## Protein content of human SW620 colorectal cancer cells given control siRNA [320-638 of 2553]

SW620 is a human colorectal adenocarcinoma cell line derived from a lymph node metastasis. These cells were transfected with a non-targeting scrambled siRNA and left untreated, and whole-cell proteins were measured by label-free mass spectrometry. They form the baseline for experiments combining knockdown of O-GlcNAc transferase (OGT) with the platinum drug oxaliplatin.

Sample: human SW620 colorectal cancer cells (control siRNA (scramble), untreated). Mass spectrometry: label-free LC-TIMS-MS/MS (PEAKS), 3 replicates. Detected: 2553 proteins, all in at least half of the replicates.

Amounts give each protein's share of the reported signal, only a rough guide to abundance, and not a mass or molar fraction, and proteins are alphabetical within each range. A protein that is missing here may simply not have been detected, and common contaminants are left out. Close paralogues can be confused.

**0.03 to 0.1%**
- ACLY ATP-citrate synthase [P53396]
- ACO2 Aconitate hydratase, mitochondrial [Q99798]
- ACTR2 Actin-related protein 2 [P61160]
- ADK Adenosine kinase [P55263]
- AGPS Alkyldihydroxyacetonephosphate synthase, peroxisomal [O00116]
- AHNAK Neuroblast differentiation-associated protein AHNAK [Q09666]
- AHSA1 Activator of 90 kDa heat shock protein ATPase homolog 1 [O95433]
- ALDH1B1 Aldehyde dehydrogenase X, mitochondrial [P30837]
- ALYREF THO complex subunit 4 [Q86V81]
- ANP32A Acidic leucine-rich nuclear phosphoprotein 32 family member A [P39687]
- ANP32B Acidic leucine-rich nuclear phosphoprotein 32 family member B [Q92688]
- ANXA1 Annexin A1 [P04083]
- ANXA3 Annexin A3 [P12429]
- ANXA5 Annexin A5 [P08758]
- API5 Apoptosis inhibitor 5 [Q9BZZ5]
- APPL1 DCC-interacting protein 13-alpha [Q9UKG1]
- APRT Adenine phosphoribosyltransferase [P07741]
- ARHGDIA Rho GDP-dissociation inhibitor 1 [P52565]
- ATP2A2 Sarcoplasmic/endoplasmic reticulum calcium ATPase 2 [P16615]
- ATP5PD ATP synthase peripheral stalk subunit d, mitochondrial [O75947]
- ATP5PO ATP synthase peripheral stalk subunit OSCP, mitochondrial [P48047]
- BCLAF1 Bcl-2-associated transcription factor 1 [Q9NYF8]
- BUB3 Mitotic checkpoint protein BUB3 [O43684]
- CACYBP Calcyclin-binding protein [Q9HB71]
- CAD Multifunctional protein CAD [P27708]
- CAP1 Adenylyl cyclase-associated protein 1 [Q01518]
- CAPRIN1 Caprin-1 [Q14444]
- CAPZA1 F-actin-capping protein subunit alpha-1 [P52907]
- CAPZA2 F-actin-capping protein subunit alpha-2 [P47755]
- CAPZB F-actin-capping protein subunit beta [P47756]
- CBX3 Chromobox protein homolog 3 [Q13185]
- CCAR2 Cell cycle and apoptosis regulator protein 2 [Q8N163]
- CDC42 Cell division control protein 42 homolog [P60953]
- CDK6 Cyclin-dependent kinase 6 [Q00534]
- CHD4 Chromodomain-helicase-DNA-binding protein 4 [Q14839]
- CNN2 Calponin-2 [Q99439]
- CNPY2 Protein canopy homolog 2 [Q9Y2B0]
- COPA Coatomer subunit alpha [P53621]
- COPB1 Coatomer subunit beta [P53618]
- COPG1 Coatomer subunit gamma-1 [Q9Y678]
- COPZ1 Coatomer subunit zeta-1 [P61923]
- COX5B Cytochrome c oxidase subunit 5B, mitochondrial [P10606]
- CPNE1 Copine-1 [Q99829]
- CPT1A Carnitine O-palmitoyltransferase 1, liver isoform [P50416]
- CSNK2A1 Casein kinase II subunit alpha [P68400]
- CTNNA1 Catenin alpha-1 [P35221]
- CTNND1 Catenin delta-1 [O60716]
- CTSC Dipeptidyl peptidase 1 [P53634]
- DBI Acyl-CoA-binding protein [P07108]
- DDX1 ATP-dependent RNA helicase DDX1 [Q92499]
- DDX17 Probable ATP-dependent RNA helicase DDX17 [Q92841]
- DDX6 Probable ATP-dependent RNA helicase DDX6 [P26196]
- DKC1 H/ACA ribonucleoprotein complex subunit DKC1 [O60832]
- DLAT Dihydrolipoyllysine-residue acetyltransferase component of pyruvate dehydrogenase complex, mitochondrial [P10515]
- ECH1 Delta(3,5)-Delta(2,4)-dienoyl-CoA isomerase, mitochondrial [Q13011]
- EDC4 Enhancer of mRNA-decapping protein 4 [Q6P2E9]
- EEF1A2 Elongation factor 1-alpha 2 [Q05639]
- EEF1B2 Elongation factor 1-beta [P24534]
- EEF1E1 Eukaryotic translation elongation factor 1 epsilon-1 [O43324]
- EIF3A Eukaryotic translation initiation factor 3 subunit A [Q14152]
- EIF3C Eukaryotic translation initiation factor 3 subunit C [Q99613]
- EIF3D Eukaryotic translation initiation factor 3 subunit D [O15371]
- EIF3L Eukaryotic translation initiation factor 3 subunit L [Q9Y262]
- EIF4A3 Eukaryotic initiation factor 4A-III [P38919]
- EIF4B Eukaryotic translation initiation factor 4B [P23588]
- EIF4G1 Eukaryotic translation initiation factor 4 gamma 1 [Q04637]
- ELAVL1 ELAV-like protein 1 [Q15717]
- ERP29 Endoplasmic reticulum resident protein 29 [P30040]
- FABP5 Fatty acid-binding protein 5 [Q01469]
- FARSB Phenylalanine--tRNA ligase beta subunit [Q9NSD9]
- FEN1 Flap endonuclease 1 [P39748]
- FSCN1 Fascin [Q16658]
- FUBP1 Far upstream element-binding protein 1 [Q96AE4]
- GCN1 Stalled ribosome sensor GCN1 [Q92616]
- GLG1 Golgi apparatus protein 1 [Q92896]
- GLRX3 Glutaredoxin-3 [O76003]
- GMPS GMP synthase [glutamine-hydrolyzing] [P49915]
- GOT1 Aspartate aminotransferase, cytoplasmic [P17174]
- GSS Glutathione synthetase [P48637]
- GTF2I General transcription factor II-I [P78347]
- H2AC4 Histone H2A type 1-B/E [P04908]
- H2AZ2 Histone H2A.V [Q71UI9]
- HADHB Trifunctional enzyme subunit beta, mitochondrial [P55084]
- HCFC1 Host cell factor 1 [P51610]
- HINT1 Adenosine 5'-monophosphoramidase HINT1 [P49773]
- HMGB2 High mobility group protein B2 [P26583]
- HNRNPA0 Heterogeneous nuclear ribonucleoprotein A0 [Q13151]
- HNRNPAB Heterogeneous nuclear ribonucleoprotein A/B [Q99729]
- HNRNPC Heterogeneous nuclear ribonucleoproteins C1/C2 [P07910]
- HNRNPDL Heterogeneous nuclear ribonucleoprotein D-like [O14979]
- HNRNPH3 Heterogeneous nuclear ribonucleoprotein H3 [P31942]
- HNRNPUL1 Heterogeneous nuclear ribonucleoprotein U-like protein 1 [Q9BUJ2]
- HPRT1 Hypoxanthine-guanine phosphoribosyltransferase [P00492]
- HSPA1A Heat shock 70 kDa protein 1A [P0DMV8]
- HUWE1 E3 ubiquitin-protein ligase HUWE1 [Q7Z6Z7]
- IARS1 Isoleucine--tRNA ligase, cytoplasmic [P41252]
- IARS2 Isoleucine--tRNA ligase, mitochondrial [Q9NSE4]
- IPO4 Importin-4 [Q8TEX9]
- IPO7 Importin-7 [O95373]
- ITPR2 Inositol 1,4,5-trisphosphate-gated calcium channel ITPR2 [Q14571]
- KHDRBS1 KH domain-containing, RNA-binding, signal transduction-associated protein 1 [Q07666]
- LAMP1 Lysosome-associated membrane glycoprotein 1 [P11279]
- LCP1 Plastin-2 [P13796]
- LMNB2 Lamin-B2 [Q03252]
- LONP1 Lon protease homolog, mitochondrial [P36776]
- LRRC59 Leucine-rich repeat-containing protein 59 [Q96AG4]
- LSM5 U6 snRNA-associated Sm-like protein LSm5 [Q9Y4Y9]
- LYPLA1 Acyl-protein thioesterase 1 [O75608]
- MARCKSL1 MARCKS-related protein [P49006]
- MARS1 Methionine--tRNA ligase, cytoplasmic [P56192]
- MAT2A S-adenosylmethionine synthase isoform type-2 [P31153]
- MCM2 DNA replication licensing factor MCM2 [P49736]
- MCM5 DNA replication licensing factor MCM5 [P33992]
- MCM6 DNA replication licensing factor MCM6 [Q14566]
- MTAP S-methyl-5'-thioadenosine phosphorylase [Q13126]
- MTPN Myotrophin [P58546]
- MTREX Exosome RNA helicase MTR4 [P42285]
- MYBBP1A Myb-binding protein 1A [Q9BQG0]
- MYH10 Myosin-10 [P35580]
- NACA Nascent polypeptide-associated complex subunit alpha, muscle-specific form [E9PAV3]
- NASP Nuclear autoantigenic sperm protein [P49321]
- NAT10 RNA cytidine acetyltransferase [Q9H0A0]
- NCEH1 Neutral cholesterol ester hydrolase 1 [Q6PIU2]
- NDUFB9 NADH dehydrogenase [ubiquinone] 1 beta subcomplex subunit 9 [Q9Y6M9]
- NES Nestin [P48681]
- NME1 Nucleoside diphosphate kinase A [P15531]
- NNT NAD(P) transhydrogenase, mitochondrial [Q13423]
- NOLC1 Nucleolar and coiled-body phosphoprotein 1 [Q14978]
- NOP56 Nucleolar protein 56 [O00567]
- NOP58 Nucleolar protein 58 [Q9Y2X3]
- NQO1 NAD(P)H dehydrogenase [quinone] 1 [P15559]
- NSFL1C NSFL1 cofactor p47 [Q9UNZ2]
- NSUN2 RNA cytosine C(5)-methyltransferase NSUN2 [Q08J23]
- NUDC Nuclear migration protein nudC [Q9Y266]
- NUDT5 ADP-sugar pyrophosphatase [Q9UKK9]
- NUMA1 Nuclear mitotic apparatus protein 1 [Q14980]
- NUP210 Nuclear pore membrane glycoprotein 210 [Q8TEM1]
- PABPN1 Polyadenylate-binding protein 2 [Q86U42]
- PAFAH1B3 Platelet-activating factor acetylhydrolase IB subunit alpha1 [Q15102]
- PAK2 Serine/threonine-protein kinase PAK 2 [Q13177]
- PDCD6 Programmed cell death protein 6 [O75340]
- PDCD6IP Programmed cell death 6-interacting protein [Q8WUM4]
- PEBP1 Phosphatidylethanolamine-binding protein 1 [P30086]
- PELP1 Proline-, glutamic acid- and leucine-rich protein 1 [Q8IZL8]
- PFAS Phosphoribosylformylglycinamidine synthase [O15067]
- PFDN5 Prefoldin subunit 5 [Q99471]
- PGD 6-phosphogluconate dehydrogenase, decarboxylating [P52209]
- PMPCB Mitochondrial-processing peptidase subunit beta [O75439]
- PNP Purine nucleoside phosphorylase [P00491]
- POR NADPH--cytochrome P450 reductase [P16435]
- PPA1 Inorganic pyrophosphatase [Q15181]
- PRKCSH Glucosidase 2 subunit beta [P14314]
- PRMT1 Protein arginine N-methyltransferase 1 [Q99873]
- PSMA2 Proteasome subunit alpha type-2 [P25787]
- PSMA4 Proteasome subunit alpha type-4 [P25789]
- PSMA5 Proteasome subunit alpha type-5 [P28066]
- PSMA6 Proteasome subunit alpha type-6 [P60900]
- PSMA7 Proteasome subunit alpha type-7 [O14818]
- PSMB1 Proteasome subunit beta type-1 [P20618]
- PSMB3 Proteasome subunit beta type-3 [P49720]
- PSMB5 Proteasome subunit beta type-5 [P28074]
- PSMC3 26S proteasome regulatory subunit 6A [P17980]
- PSMC4 26S proteasome regulatory subunit 6B [P43686]
- PSMC6 26S proteasome regulatory subunit 10B [P62333]
- PSMD1 26S proteasome non-ATPase regulatory subunit 1 [Q99460]
- PSMD14 26S proteasome non-ATPase regulatory subunit 14 [O00487]
- PSMD3 26S proteasome non-ATPase regulatory subunit 3 [O43242]
- PSMD4 26S proteasome non-ATPase regulatory subunit 4 [P55036]
- PSMD5 26S proteasome non-ATPase regulatory subunit 5 [Q16401]
- PSMD7 26S proteasome non-ATPase regulatory subunit 7 [P51665]
- PSME2 Proteasome activator complex subunit 2 [Q9UL46]
- PSME3 Proteasome activator complex subunit 3 [P61289]
- PSMF1 Proteasome inhibitor PI31 subunit [Q92530]
- PTGES3 Prostaglandin E synthase 3 [Q15185]
- PYCR1 Pyrroline-5-carboxylate reductase 1, mitochondrial [P32322]
- PYCR2 Pyrroline-5-carboxylate reductase 2 [Q96C36]
- QARS1 Glutamine--tRNA ligase [P47897]
- RAB1B Ras-related protein Rab-1B [Q9H0U4]
- RAB5C Ras-related protein Rab-5C [P51148]
- RAD23B UV excision repair protein RAD23 homolog B [P54727]
- RALY RNA-binding protein Raly [Q9UKM9]
- RANGAP1 Ran GTPase-activating protein 1 [P46060]
- RBBP4 Histone-binding protein RBBP4 [Q09028]
- RBBP7 Histone-binding protein RBBP7 [Q16576]
- RBM14 RNA-binding protein 14 [Q96PK6]
- RBM39 RNA-binding protein 39 [Q14498]
- RBMX RNA-binding motif protein, X chromosome [P38159]
- RBP1 Retinol-binding protein 1 [P09455]
- RCC1 Regulator of chromosome condensation [P18754]
- RNH1 Ribonuclease inhibitor [P13489]
- RPL10 Large ribosomal subunit protein uL16 [P27635]
- RPL11 Large ribosomal subunit protein uL5 [P62913]
- RPL13 Large ribosomal subunit protein eL13 [P26373]
- RPL17 Large ribosomal subunit protein uL22 [P18621]
- RPL18A Large ribosomal subunit protein eL20 [Q02543]
- RPL19 Large ribosomal subunit protein eL19 [P84098]
- RPL22 Large ribosomal subunit protein eL22 [P35268]
- RPL27A Large ribosomal subunit protein uL15 [P46776]
- RPL28 Large ribosomal subunit protein eL28 [P46779]
- RPL8 Large ribosomal subunit protein uL2 [P62917]
- RPS14 Small ribosomal subunit protein uS11 [P62263]
- RPS20 Small ribosomal subunit protein uS10 [P60866]
- RPS28 Small ribosomal subunit protein eS28 [P62857]
- RPS6 Small ribosomal subunit protein eS6 [P62753]
- RPS9 Small ribosomal subunit protein uS4 [P46781]
- RRM1 Ribonucleoside-diphosphate reductase large subunit [P23921]
- RRP12 RRP12-like protein [Q5JTH9]
- RTRAF RNA transcription, translation and transport factor protein [Q9Y224]
- SAFB Scaffold attachment factor B1 [Q15424]
- SAR1A Small COPII coat GTPase SAR1A [Q9NR31]
- SERPINB1 Leukocyte elastase inhibitor [P30740]
- SET Protein SET [Q01105]
- SF1 Splicing factor 1 [Q15637]
- SF3A1 Splicing factor 3A subunit 1 [Q15459]
- SF3A3 Splicing factor 3A subunit 3 [Q12874]
- SLC25A10 Mitochondrial dicarboxylate carrier [Q9UBX3]
- SLC25A3 Solute carrier family 25 member 3 [Q00325]
- SLC2A1 Solute carrier family 2, facilitated glucose transporter member 1 [P11166]
- SLIRP SRA stem-loop-interacting RNA-binding protein, mitochondrial [Q9GZT3]
- SLTM SAFB-like transcription modulator [Q9NWH9]
- SMARCC1 SWI/SNF complex subunit SMARCC1 [Q92922]
- SNRPA U1 small nuclear ribonucleoprotein A [P09012]
- SNRPD1 Small nuclear ribonucleoprotein Sm D1 [P62314]
- SNRPF Small nuclear ribonucleoprotein F [P62306]
- SNRPN Small nuclear ribonucleoprotein-associated protein N [P63162]
- SNU13 NHP2-like protein 1 [P55769]
- SORD Sorbitol dehydrogenase [Q00796]
- SRSF1 Serine/arginine-rich splicing factor 1 [Q07955]
- SRSF3 Serine/arginine-rich splicing factor 3 [P84103]
- SRSF7 Serine/arginine-rich splicing factor 7 [Q16629]
- ST13 Hsc70-interacting protein [P50502]
- TALDO1 Transaldolase [P37837]
- TARDBP TAR DNA-binding protein 43 [Q13148]
- TNS3 Tensin-3 [Q68CZ2]
- TOMM40 Mitochondrial import receptor subunit TOM40 homolog [O96008]
- TOP2A DNA topoisomerase 2-alpha [P11388]
- TPR Nucleoprotein TPR [P12270]
- TUBB4B Tubulin beta-4B chain [P68371]
- TXNDC17 Thioredoxin domain-containing protein 17 [Q9BRA2]
- UBE2N Ubiquitin-conjugating enzyme E2 N [P61088]
- UGDH UDP-glucose 6-dehydrogenase [O60701]
- UPF1 Regulator of nonsense transcripts 1 [Q92900]
- UQCRC1 Cytochrome b-c1 complex subunit 1, mitochondrial [P31930]
- UQCRC2 Cytochrome b-c1 complex subunit 2, mitochondrial [P22695]
- USP5 Ubiquitin carboxyl-terminal hydrolase 5 [P45974]
- USP7 Ubiquitin carboxyl-terminal hydrolase 7 [Q93009]
- VAPA Vesicle-associated membrane protein-associated protein A [Q9P0L0]
- VARS1 Valine--tRNA ligase [P26640]
- VPS35 Vacuolar protein sorting-associated protein 35 [Q96QK1]
- WARS1 Tryptophan--tRNA ligase, cytoplasmic [P23381]
- WDHD1 WD repeat and HMG-box DNA-binding protein 1 [O75717]
- WDR1 WD repeat-containing protein 1 [O75083]
- XRN2 5'-3' exoribonuclease 2 [Q9H0D6]
- YARS1 Tyrosine--tRNA ligase, cytoplasmic [P54577]
- YWHAB 14-3-3 protein beta/alpha [P31946]

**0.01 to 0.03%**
- ABCE1 ATP-binding cassette sub-family E member 1 [P61221]
- ACAT2 Acetyl-CoA acetyltransferase, cytosolic [Q9BWD1]
- ACOT7 Cytosolic acyl coenzyme A thioester hydrolase [O00154]
- AKR1C3 Aldo-keto reductase family 1 member C3 [P42330]
- ATP5F1C ATP synthase F(1) complex subunit gamma, mitochondrial [P36542]
- ATP6V1A V-type proton ATPase catalytic subunit A [P38606]
- CARM1 Histone-arginine methyltransferase CARM1 [Q86X55]
- CDV3 Protein CDV3 homolog [Q9UKY7]
- CHCHD2 Coiled-coil-helix-coiled-coil-helix domain-containing protein 2 [Q9Y6H1]
- CHCHD3 MICOS complex subunit MIC19 [Q9NX63]
- CKAP5 Cytoskeleton-associated protein 5 [Q14008]
- CRYZ Quinone oxidoreductase [Q08257]
- CSTB Cystatin-B [P04080]
- DAZAP1 DAZ-associated protein 1 [Q96EP5]
- DDOST Dolichyl-diphosphooligosaccharide--protein glycosyltransferase 48 kDa subunit [P39656]
- DDX46 Probable ATP-dependent RNA helicase DDX46 [Q7L014]
- DLST Dihydrolipoyllysine-residue succinyltransferase component of 2-oxoglutarate dehydrogenase complex, mitochondrial [P36957]
- DNM1L Dynamin-1-like protein [O00429]
- EIF3E Eukaryotic translation initiation factor 3 subunit E [P60228]
- EIF3H Eukaryotic translation initiation factor 3 subunit H [O15372]
- EMD Emerin [P50402]
- FTSJ3 pre-rRNA 2'-O-ribose RNA methyltransferase FTSJ3 [Q8IY81]
- G3BP2 Ras GTPase-activating protein-binding protein 2 [Q9UN86]
- GLS Glutaminase kidney isoform, mitochondrial [O94925]
- GMDS GDP-mannose 4,6 dehydratase [O60547]
- GNB1 Guanine nucleotide-binding protein G(I)/G(S)/G(T) subunit beta-1 [P62873]
- GPD2 Glycerol-3-phosphate dehydrogenase, mitochondrial [P43304]
- HADH Hydroxyacyl-coenzyme A dehydrogenase, mitochondrial [Q16836]
- HSD17B4 Peroxisomal multifunctional enzyme type 2 [P51659]
- HSDL2 Hydroxysteroid dehydrogenase-like protein 2 [Q6YN16]
- IDH3B Isocitrate dehydrogenase [NAD] subunit beta, mitochondrial [O43837]
- KIF5B Kinesin-1 heavy chain [P33176]
- LASP1 LIM and SH3 domain protein 1 [Q14847]
- LUC7L2 Putative RNA-binding protein Luc7-like 2 [Q9Y383]
- MACROD1 ADP-ribose glycohydrolase MACROD1 [Q9BQ69]
- MYG1 MYG1 exonuclease [Q9HB07]
- MYOF Myoferlin [Q9NZM1]
- NAMPT Nicotinamide phosphoribosyltransferase [P43490]
- NDUFA8 NADH dehydrogenase [ubiquinone] 1 alpha subcomplex subunit 8 [P51970]
- NDUFS1 NADH-ubiquinone oxidoreductase 75 kDa subunit, mitochondrial [P28331]
- NPEPPS Puromycin-sensitive aminopeptidase [P55786]
- PPIF Peptidyl-prolyl cis-trans isomerase F, mitochondrial [P30405]
- PSMA1 Proteasome subunit alpha type-1 [P25786]
- PSMD11 26S proteasome non-ATPase regulatory subunit 11 [O00231]
- RAB7A Ras-related protein Rab-7a [P51149]
- RANBP2 E3 SUMO-protein ligase RanBP2 [P49792]
- RARS1 Arginine--tRNA ligase, cytoplasmic [P54136]
- RPL13A Large ribosomal subunit protein uL13 [P40429]
- SAE1 SUMO-activating enzyme subunit 1 [Q9UBE0]
- SEPTIN2 Septin-2 [Q15019]
- SF3B5 Splicing factor 3B subunit 5 [Q9BWJ5]
- SMC3 Structural maintenance of chromosomes protein 3 [Q9UQE7]
- SNRPA1 U2 small nuclear ribonucleoprotein A' [P09661]
- SRRM1 Serine/arginine repetitive matrix protein 1 [Q8IYB3]
- TACO1 Translational activator of cytochrome c oxidase 1 [Q9BSH4]
- TAF15 TATA-binding protein-associated factor 2N [Q92804]
- TNPO1 Transportin-1 [Q92973]
- TPD52L2 Tumor protein D54 [O43399]
- TTLL12 Tubulin--tyrosine ligase-like protein 12 [Q14166]
- U2AF1 Splicing factor U2AF 35 kDa subunit [Q01081]
- UBE2L3 Ubiquitin-conjugating enzyme E2 L3 [P68036]
- UGP2 UTP--glucose-1-phosphate uridylyltransferase [Q16851]
- UQCRFS1 Cytochrome b-c1 complex subunit Rieske, mitochondrial [P47985]
- WDR3 WD repeat-containing protein 3 [Q9UNX4]